# Rattus norvegicus Rexo1 – RNA exonuclease 1 homolog [D3ZCX6]

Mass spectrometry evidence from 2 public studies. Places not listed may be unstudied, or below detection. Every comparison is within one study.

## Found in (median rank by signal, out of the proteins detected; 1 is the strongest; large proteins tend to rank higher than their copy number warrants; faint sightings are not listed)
primitive heart tube; rank 4500 of 7100 (1 study)
heart primordium; rank 4900 of 7200 (1 study)
INS-1E cells; rank 7100 of 10000 (1 study)